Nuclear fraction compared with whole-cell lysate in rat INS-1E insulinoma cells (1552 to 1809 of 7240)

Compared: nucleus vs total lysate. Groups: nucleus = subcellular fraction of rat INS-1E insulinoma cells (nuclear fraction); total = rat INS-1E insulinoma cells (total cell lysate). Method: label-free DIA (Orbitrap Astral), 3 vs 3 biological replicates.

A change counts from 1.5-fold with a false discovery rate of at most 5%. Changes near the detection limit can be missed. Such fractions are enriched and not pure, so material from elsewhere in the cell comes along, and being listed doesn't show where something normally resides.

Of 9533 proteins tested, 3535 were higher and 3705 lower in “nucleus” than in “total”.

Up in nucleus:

| Gene | Name | Fold |
| --- | --- | --- |
| Myt1l | Myelin transcription factor 1-like protein | 7.6× |
| Taf1b | TATA box-binding protein-associated factor RNA polymerase I subunit B | 7.6× |
| Usp54 | Ubiquitin carboxyl-terminal hydrolase 54 | 7.6× |
| Dhx33 | ATP-dependent RNA helicase DHX33 | 7.6× |
| Lmna | Lamin A/C | 7.6× |
| E2f6 | E2F transcription factor 6 | 7.6× |
| Pot1 | Protection of telomeres protein 1 | 7.6× |
| Erc2 | ELKS/RAB6-interacting/CAST family member 2 | 7.6× |
| Rreb1 | Ras-responsive element-binding protein 1 | 7.5× |
| ENSRNOG00000069312 | Zinc finger protein 120 like 2 | 7.5× |
| Chtopl1 | Chromatin target of PRMT1-like 1 | 7.5× |
| Kdm2a | [histone H3]-dimethyl-L-lysine(36) demethylase | 7.5× |
| Ndufab1 | Acyl carrier protein | 7.5× |
| Ikzf4 | IKAROS family zinc finger 4 | 7.5× |
| Phip | Pleckstrin homology domain interacting protein | 7.5× |
| Ttf1 | Transcription termination factor 1 | 7.5× |
| Amot | Angiomotin | 7.5× |
| Phldb2 | Pleckstrin homology-like domain, family B, member 2 | 7.5× |
| Cdk10 | Cyclin-dependent kinase 10 | 7.5× |
| Zfp710 | Zinc finger protein 710 | 7.5× |
| Dennd2b | DENN domain containing 2B | 7.5× |
| Traf4 | TNF receptor-associated factor | 7.5× |
| Tmod2 | Tropomodulin-2 | 7.5× |
| LOC102551819 | U3 small nucleolar RNA-associated protein 14 homolog B-like | 7.4× |
| Trim41 | Tripartite motif-containing 41 | 7.4× |
| Fam120b | Family with sequence similarity 120 member B | 7.4× |
| Limch1 | LIM and calponin homology domains 1 | 7.4× |
| Zbtb1 | Zinc finger and BTB domain containing 1 | 7.4× |
| Aen | Apoptosis-enhancing nuclease | 7.4× |
| Fbxo28 | F-box protein 28 | 7.4× |
| Fgd4 | FYVE, RhoGEF and PH domain-containing protein 4 | 7.4× |
| Chd5 | Chromodomain-helicase-DNA-binding protein 5 | 7.4× |
| Srsf6 | Serine/arginine-rich splicing factor 6 | 7.4× |
| Cbfa2t2 | CBFA2/RUNX1 partner transcriptional co-repressor 2 | 7.4× |
| Sun1 | Sad1 and UNC84 domain containing 1 | 7.4× |
| Chchd3 | Coiled-coil-helix-coiled-coil-helix domain containing 3 | 7.4× |
| Tbc1d31 | TBC1 domain family member 31 | 7.4× |
| Zfp637 | Zinc finger protein 637 | 7.4× |
| Lzts1 | Leucine zipper putative tumor suppressor 1 | 7.4× |
| Zeb1 | Zinc finger E-box-binding homeobox 1 | 7.4× |
| Ddx49 | Probable ATP-dependent RNA helicase DDX49 | 7.3× |
| Snrnp40 | U5 small nuclear ribonucleoprotein 40 kDa protein | 7.3× |
| Zfp563 | Zinc finger protein 563 | 7.3× |
| Micu2 | Mitochondrial calcium uptake 2 | 7.3× |
| Zfp12 | Zinc finger protein 12 | 7.3× |
| Zfp68 | Zinc finger protein 68 | 7.3× |
| Ctnnd1 | Catenin delta 1 | 7.3× |
| Nsd2 | Nuclear receptor binding SET domain protein 2 | 7.3× |
| Prpf4 | U4/U6 small nuclear ribonucleoprotein Prp4 | 7.3× |
| Zc3h11a | C3H1-type domain-containing protein | 7.3× |
| Mmtag2 | Multiple myeloma tumor-associated protein 2 homolog | 7.3× |
| Sptbn4 | Spectrin, beta, non-erythrocytic 4 | 7.3× |
| Prpf40a | Pre-mRNA processing factor 40 homolog A | 7.3× |
| Ctr9 | RNA polymerase-associated protein CTR9 homolog | 7.3× |
| Pibf1 | Progesterone immunomodulatory binding factor 1 | 7.3× |
| LOC102547287 | Zinc finger protein 728-like | 7.3× |
| Cacna2d1 | Calcium voltage-gated channel auxiliary subunit alpha2delta 1 | 7.3× |
| Lemd2 | LEM domain nuclear envelope protein 2 | 7.2× |
| Zfp653 | Zinc finger protein 653 | 7.2× |
| Arhgap21 | Rho GTPase activating protein 21 | 7.2× |
| Etv6 | ETS variant transcription factor 6 | 7.2× |
| Zrsr2-ps1 | Zinc finger (CCCH type), RNA binding motif and serine/arginine rich 1 | 7.2× |
| Zrsr2 | Zinc finger (CCCH type), RNA binding motif and serine/arginine rich 2 | 7.2× |
| Coil | Coilin | 7.2× |
| Smarcd3 | SWI/SNF related, matrix associated, actin dependent regulator of chromatin, subfamily d, member 3 | 7.2× |
| Ctnnb1 | Catenin beta-1 | 7.2× |
| Zfp1007l2 | Zinc finger protein 1007 like 2 | 7.2× |
| Ppfibp1 | PPFIA binding protein 1 | 7.2× |
| Aatf | Protein AATF | 7.2× |
| Zfp119bl | Zinc finger protein 119b like | 7.2× |
| Rrs1 | Ribosome biogenesis regulatory protein homolog | 7.2× |
| Rsbn1 | Round spermatid basic protein 1 | 7.2× |
| Msl3 | MSL complex subunit 3 | 7.2× |
| Meaf6 | Chromatin modification-related protein MEAF6 | 7.2× |
| Slf2 | SMC5-SMC6 complex localization factor 2 | 7.2× |
| Zmym3 | Zinc finger MYM-type containing 3 | 7.2× |
| Zfp35 | Zinc finger protein 271 | 7.2× |
| Rcl1 | RNA 3'-terminal phosphate cyclase-like protein | 7.2× |
| Cbx8 | Chromobox 8 | 7.1× |
| Nkapd1 | NKAP domain containing 1 | 7.1× |
| Dtx3l | E3 ubiquitin-protein ligase | 7.1× |
| Tomm20 | Mitochondrial import receptor subunit TOM20 homolog | 7.1× |
| H1f10 | H1.10 linker histone | 7.1× |
| Dab2 | Disabled homolog 2 | 7.1× |
| Luc7l2 | RNA-binding protein Luc7-like | 7.1× |
| Kpna6 | Importin subunit alpha | 7.1× |
| Cbfa2t3 | CBFA2/RUNX1 partner transcriptional co-repressor 3 | 7.1× |
| Trak1 | Trafficking kinesin protein 1 | 7.1× |
| Reck | Reversion-inducing cysteine-rich protein with Kazal motifs | 7.1× |
| Srsf1 | Serine/arginine-rich splicing factor 1 | 7.1× |
| Zfp950l2 | Zinc finger protein 950 like 2 | 7.1× |
| Mynn | Myoneurin | 7.1× |
| Virma | Vir like m6A methyltransferase associated | 7.1× |
| Zfp248 | Zinc finger protein 248 | 7.1× |
| Zmym4 | Zinc finger MYM-type containing 4 | 7.1× |
| Sfswap | Splicing factor, suppressor of white-apricot homolog | 7.1× |
| Zbtb48 | Zinc finger and BTB domain-containing protein 48 | 7.1× |
| Srsf7 | Serine/arginine-rich splicing factor 7 | 7.1× |
| Micu1 | Calcium uptake protein 1, mitochondrial | 7.1× |
| Cpsf3 | Cleavage and polyadenylation specificity factor subunit 3 | 7.1× |
| Terf2 | Telomeric repeat-binding factor | 7.1× |
| Clk4 | dual-specificity kinase | 7× |
| Card19 | Caspase recruitment domain-containing protein 19 | 7× |
| Zfp41 | Zinc finger protein 41 | 7× |
| Kif23 | Kinesin family member 23 | 7× |
| Pelp1 | Proline-, glutamic acid- and leucine-rich protein 1 | 7× |
| Tasor2 | Transcription activation suppressor family member 2 | 7× |
| Srsf4 | Serine and arginine rich splicing factor 4 | 7× |
| Rbm25 | RNA-binding protein 25 | 7× |
| Rbm45 | RNA-binding protein 45 | 7× |
| Rassf8 | Ras association domain family member 8 | 7× |
| Chchd6 | MICOS complex subunit Mic25 | 7× |
| Flot2 | Flotillin-2 | 7× |
| Ddx21 | Nucleolar RNA helicase 2 | 7× |
| Zfp719 | Zinc finger protein 719 | 7× |
| Ston2 | Stonin-2 | 7× |
| Zfp873 | Zinc finger protein 873 | 7× |
| Rpp38 | Ribonuclease P/MRP subunit p38 | 7× |
| Zc3h3 | Zinc finger CCCH type containing 3 | 7× |
| Mycl | MYCL proto-oncogene, bHLH transcription factor | 7× |
| Gar1 | H/ACA ribonucleoprotein complex subunit 1 | 7× |
| Znf689 | Zinc finger protein 689 | 7× |
| Smarcb1 | SWI/SNF-related matrix-associated actin-dependent regulator of chromatin subfamily B member 1 | 6.9× |
| Cetn3 | Centrin-3 | 6.9× |
| Zfp646 | Zinc finger protein 646 | 6.9× |
| Lamtor5 | Ragulator complex protein LAMTOR5 | 6.9× |
| Cep43 | Centrosomal protein 43 | 6.9× |
| Baz1b | Tyrosine-protein kinase BAZ1B | 6.9× |
| Cbx2 | Chromobox 2 | 6.9× |

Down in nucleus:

| Gene name | Name | Fold |
| --- | --- | --- |
| Wdr44 | WD repeat-containing protein 44 | 9.4× |
| Qars1 | Glutamine--tRNA ligase | 9.4× |
| Pcyt1a | Choline-phosphate cytidylyltransferase A | 9.3× |
| Cab39 | Calcium binding protein 39 | 9.3× |
| Naa15 | N(alpha)-acetyltransferase 15, NatA auxiliary subunit | 9.3× |
| Rnf114 | E3 ubiquitin-protein ligase RNF114 | 9.2× |
| Niban1 | Protein Niban 1 | 9.2× |
| Rabep2 | Rab GTPase-binding effector protein 2 | 9.2× |
| Mapk9 | Mitogen-activated protein kinase 9 | 9.2× |
| Acaca | Acetyl-CoA carboxylase 1 | 9.2× |
| Nub1 | NEDD8 ultimate buster 1 | 9.2× |
| Pdcd10 | Programmed cell death protein 10 | 9.1× |
| Lancl2 | LanC-like protein 2 | 9.1× |
| Pitpnc1 | Phosphatidylinositol transfer protein, cytoplasmic 1 | 9.1× |
| Ppp2r2d | Serine/threonine-protein phosphatase 2A 55 kDa regulatory subunit B | 9.1× |
| Rabl6 | RAB, member RAS oncogene family-like 6 | 9.1× |
| Spag7 | Sperm associated antigen 7 | 9.1× |
| Atg4b | Cysteine protease ATG4B | 9.1× |
| Kars1 | Lysine--tRNA ligase | 9× |
| Skap2 | Src kinase-associated phosphoprotein 2 | 9× |
| Cck | Cholecystokinin | 9× |
| Ipo9 | Importin 9 | 9× |
| Plcxd3 | Phosphatidylinositol-specific phospholipase C, X domain containing 3 | 9× |
| Nemp1 | Signal transducer and activator of transcription | 9× |
| Echdc1 | Ethylmalonyl-CoA decarboxylase | 9× |
| Sh3gl1 | Endophilin-A2 | 9× |
| Rlig1 | RNA ligase 1 | 8.9× |
| Mt-atp8 | ATP synthase F(0) complex subunit 8 | 8.9× |
| Mars1 | Methionine--tRNA ligase, cytoplasmic | 8.9× |
| Prune1 | Exopolyphosphatase PRUNE1 | 8.9× |
| Mnx1 | Motor neuron and pancreas homeobox 1 | 8.9× |
| Tbca | Tubulin-specific chaperone A | 8.8× |
| Rnaseh2b | Ribonuclease H2 subunit B | 8.8× |
| Nr3c1 | Glucocorticoid receptor | 8.8× |
| Isyna1 | Inositol-3-phosphate synthase 1 | 8.8× |
| Papola | Poly(A) polymerase | 8.8× |
| Stard5 | StAR-related lipid transfer protein 5 | 8.8× |
| Ahsa2 | Activator of HSP90 ATPase homolog 2 | 8.8× |
| Fcsk | Fucose kinase | 8.7× |
| Ifi47 | Interferon gamma inducible protein 47 | 8.7× |
| Fbxo30 | F-box only protein 30 | 8.7× |
| Nherf1 | Na(+)/H(+) exchange regulatory cofactor NHE-RF1 | 8.7× |
| Dcun1d2 | DCN1-like protein | 8.7× |
| Ttc4 | Tetratricopeptide repeat domain 4 | 8.7× |
| Tbcc | Tubulin folding cofactor C | 8.7× |
| Psma5 | Proteasome subunit alpha type | 8.7× |
| Arfip2 | Arfaptin-2 | 8.6× |
| Cdk4 | Cyclin-dependent kinase 4 | 8.6× |
| Chuk | Inhibitor of nuclear factor kappa-B kinase subunit alpha | 8.6× |
| Txndc9 | Thioredoxin domain-containing protein 9 | 8.6× |
| Tbc1d22b | TBC domain-containing protein | 8.6× |
| Tsr2 | Pre-rRNA-processing protein TSR2 homolog | 8.6× |
| Dpp9 | dipeptidyl-peptidase IV | 8.6× |
| Mocs3 | Adenylyltransferase and sulfurtransferase MOCS3 | 8.6× |
| Kti12 | Protein KTI12 homolog | 8.5× |
| Shtn1 | Shootin-1 | 8.5× |
| Anp32b | Acidic leucine-rich nuclear phosphoprotein 32 family member B | 8.5× |
| Gga1 | Golgi associated, gamma adaptin ear containing, ARF binding protein 1 | 8.5× |
| Kyat1 | Kynurenine--oxoglutarate transaminase 1 | 8.5× |
| Rsu1 | Ras suppressor protein 1 | 8.5× |
| Eif2b1 | Translation initiation factor eIF2B subunit alpha | 8.5× |
| Bloc1s3 | Biogenesis of lysosome-related organelles complex 1 subunit 3 | 8.5× |
| Ift25 | Intraflagellar transport protein 25 homolog | 8.5× |
| Rabgap1 | RAB GTPase activating protein 1 | 8.5× |
| Gne | Bifunctional UDP-N-acetylglucosamine 2-epimerase/N-acetylmannosamine kinase | 8.4× |
| Wdr45b | WD repeat domain phosphoinositide-interacting protein 3 | 8.4× |
| Nudcd1 | NudC domain-containing protein 1 | 8.4× |
| Ppp4r1 | Serine/threonine-protein phosphatase 4 regulatory subunit 1 | 8.4× |
| Pcnp | PEST proteolytic signal-containing nuclear protein | 8.4× |
| Dnm1l | Dynamin-1-like protein | 8.4× |
| Vwa5a | von Willebrand factor A domain-containing protein 5A | 8.4× |
| Xrcc4 | DNA repair protein XRCC4 | 8.4× |
| Psmf1 | Proteasome inhibitor PI31 subunit | 8.4× |
| Ccdc91 | Coiled-coil domain-containing protein 91 | 8.4× |
| Adprh | ADP-ribosylhydrolase ARH1 | 8.3× |
| Ftsj1 | Putative tRNA (cytidine(32)/guanosine(34)-2'-O)-methyltransferase | 8.3× |
| Gnl1 | Guanine nucleotide-binding protein-like 1 | 8.3× |
| Cops8 | COP9 signalosome complex subunit 8 | 8.3× |
| Sec23ip | SEC23-interacting protein | 8.3× |
| Ikbkb | Inhibitor of nuclear factor kappa-B kinase subunit beta | 8.3× |
| Oga | Protein O-GlcNAcase | 8.2× |
| Deptor | DEP domain containing MTOR-interacting protein | 8.2× |
| Dpcd | Protein DPCD | 8.2× |
| Snx1 | Sorting nexin-1 | 8.2× |
| Enah | Protein enabled homolog | 8.2× |
| Ilk | Scaffold protein ILK | 8.2× |
| Ilkap | Integrin-linked kinase-associated serine/threonine phosphatase 2C | 8.2× |
| Ciao2b | Cytosolic iron-sulfur assembly component 2B | 8.1× |
| Abce1 | ATP binding cassette subfamily E member 1 | 8.1× |
| Impdh2 | Inosine-5'-monophosphate dehydrogenase 2 | 8.1× |
| Alkbh8 | tRNA (carboxymethyluridine(34)-5-O)-methyltransferase | 8.1× |
| Gbe1 | 1,4-alpha-glucan branching enzyme | 8.1× |
| Prex1 | Phosphatidylinositol 3,4,5-trisphosphate-dependent Rac exchanger 1 protein | 8.1× |
| Cse1l | Exportin-2 | 8.1× |
| Helb | DNA helicase B | 8× |
| Mtr | Methionine synthase | 8× |
| Sgip1 | SH3-containing GRB2-like protein 3-interacting protein 1 | 8× |
| Trnt1 | CCA tRNA nucleotidyltransferase 1, mitochondrial | 8× |
| Hspa4 | Heat shock 70 kDa protein 4 | 8× |
| Prmt6 | Protein arginine N-methyltransferase 6 | 8× |
| Rock1 | Rho-associated protein kinase | 8× |
| ENSRNOG00000062438 | Importin N-terminal domain-containing protein | 8× |
| Psmd13 | 26S proteasome non-ATPase regulatory subunit 13 | 8× |
| Sbds | Ribosome maturation protein SBDS | 7.9× |
| Aimp2 | Aminoacyl tRNA synthase complex-interacting multifunctional protein 2 | 7.9× |
| Hif1an | Hypoxia inducible factor 1 subunit alpha inhibitor | 7.9× |
| Bad | Bcl2-associated agonist of cell death | 7.9× |
| Sgta | Small glutamine rich tetratricopeptide repeat co-chaperone alpha | 7.9× |
| Cdc42 | Cell division control protein 42 homolog | 7.9× |
| Psmc1 | 26S proteasome regulatory subunit 4 | 7.9× |
| Plcl2 | Phosphoinositide phospholipase C | 7.9× |
| Nudcd2 | NudC domain-containing protein 2 | 7.9× |
| Relch | RAB11-binding protein RELCH | 7.9× |
| Trappc6a | Trafficking protein particle complex subunit 6A | 7.9× |
| Scrn2 | Secernin-2 | 7.9× |
| Tbc1d8b | TBC1 domain family member 8B | 7.8× |
| Fen1 | Flap endonuclease 1 | 7.8× |
| Ciao3 | Cytosolic iron-sulfur assembly component 3 | 7.8× |
| Ube3a | Ubiquitin-protein ligase E3A | 7.8× |
| Grk2 | G protein-coupled receptor kinase | 7.8× |
| Braf | non-specific serine/threonine protein kinase | 7.8× |
| Lims1 | LIM and senescent cell antigen-like-containing domain protein | 7.7× |
| Trmt1 | tRNA (guanine(26)-N(2))-dimethyltransferase | 7.7× |
| Rnf185 | E3 ubiquitin-protein ligase RNF185 | 7.7× |
| Ehd4 | EH-domain containing 4 | 7.7× |
| Rac3 | Rac family small GTPase 3 | 7.7× |
| Arih1 | RBR-type E3 ubiquitin transferase | 7.7× |
| Vps33b | Vacuolar protein sorting-associated protein 33B | 7.7× |
| Rrm1 | Ribonucleoside-diphosphate reductase | 7.7× |